== PPC3-1.2 (Probable protein phosphatase 2C 20), Arabidopsis thaliana [Q9SIU8] ==

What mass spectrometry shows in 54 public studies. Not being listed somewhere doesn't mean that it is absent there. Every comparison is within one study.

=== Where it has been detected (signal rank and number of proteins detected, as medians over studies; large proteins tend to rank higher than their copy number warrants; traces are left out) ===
- leaf epidermis (Arabidopsis thaliana with Fusarium graminearum) | no. 840 of 3600 (1 study)
- root | no. 1100 of 5700 (6 studies, 640 to 2600)
- leaf epidermis | no. 870 of 3700 (1 study)
- cell suspension culture | no. 1000 of 4800 (1 study)
- leaf | no. 750 of 2600 (14 studies, middle half 610 to 950)
- rosette | no. 830 of 3100 (4 studies, 700 to 1300)
- seedling | no. 1200 of 4300 (15 studies, middle half 870 to 1500)
- whole plant | no. 1500 of 4600 (5 studies, 650 to 1800)
- seedling (Arabidopsis thaliana with Actinacidiphila cocklensis) | no. 1200 of 2400 (1 study)
- seedling (Arabidopsis thaliana with Actinacidiphila bryophytorum) | no. 1300 of 2400 (1 study)
- cultured cells | no. 1600 of 3500 (3 studies, 920 to 2300)
- shoot | no. 1900 of 4400 (5 studies, 1000 to 2900)

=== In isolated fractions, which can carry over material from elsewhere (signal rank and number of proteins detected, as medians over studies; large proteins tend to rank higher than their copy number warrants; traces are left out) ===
- chloroplasts | no. 900 of 3700 (1 study)
- root, plasma membrane | no. 1100 of 4800 (1 study)

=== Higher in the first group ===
- nitrogen starvation vs control with nitrogen — Arabidopsis thaliana Col-0 plants — 2.4x (n=4)
- nitrogen starvation vs control with nitrogen, in atg5 knockout — Arabidopsis thaliana plants — 2x (n=4)
- nitrogen starvation vs control with nitrogen, in atg7 knockout — Arabidopsis thaliana plants — 1.8x (n=4)
- nitrogen starvation vs control with nitrogen, in atg8 nine-gene mutant — Arabidopsis thaliana plants — 1.7x (n=4)

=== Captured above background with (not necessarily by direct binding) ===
- MKK1-TurboID pull-down vs TurboID alone — streptavidin-enriched biotinylated proteins from aerial parts of estradiol-induced transgenic Arabidopsis thaliana plants — 7.8x (n=3)
- MKK2-TurboID pull-down vs TurboID alone — streptavidin-enriched biotinylated proteins from aerial parts of estradiol-induced transgenic Arabidopsis thaliana plants — 7.2x (n=3)
- nuclear TurboID-YFP-NLS vs wild type, both with 50 µM biotin for 3 h — streptavidin pull-downs from 5-day-old Arabidopsis thaliana seedlings — quantified only in nuclear TbID 3 h (n=3)
- BIN2-YFP-TurboID vs YFP-YFP-TurboID proximity labeling — transgenic Arabidopsis thaliana seedlings expressing TurboID fusions, grown 16 days on 14N or 15N medium — 4.1x (n=2)
- TurboID-YFP-LTI6b pull-down vs untagged rhm1-1 background — streptavidin pull-downs from biotin-treated rhm1-1 mutant seedlings expressing TurboID-YFP-LTI6b vs streptavidin pull-downs from biotin-treated rhm1-1 mutant seedlings without TurboID construct — 4x (n=3)